**CD40-associated proteins in unstimulated mouse primary B cells: tagged CD40 pull-down versus untagged control**

Splenic B cells from knock-in mice carrying a tagged chimeric CD40 were expanded with LPS. The chimera has a human extracellular and transmembrane region fused to the mouse cytoplasmic tail, and the tail carries a One-Strep tag. Without further stimulation, CD40 complexes were purified on Strep-Tactin beads and eluted with biotin. Identical purifications from wild-type B cells, which lack the tag, serve as the background control.

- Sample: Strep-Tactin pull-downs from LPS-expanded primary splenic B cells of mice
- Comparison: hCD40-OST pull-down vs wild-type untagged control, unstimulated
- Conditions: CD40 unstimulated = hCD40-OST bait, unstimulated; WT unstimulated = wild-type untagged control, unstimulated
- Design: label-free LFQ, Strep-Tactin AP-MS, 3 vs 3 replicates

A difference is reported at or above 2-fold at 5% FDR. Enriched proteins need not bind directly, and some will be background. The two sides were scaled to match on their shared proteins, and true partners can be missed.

Of 1301 proteins tested, 1 was enriched.

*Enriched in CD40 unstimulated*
gene or accession	fold change	q
P25942HyB	120000-fold	3e-06

The listed row labelled P25942HyB is the chimeric human–mouse CD40 bait itself. Its very large enrichment confirms that the tagged receptor was captured.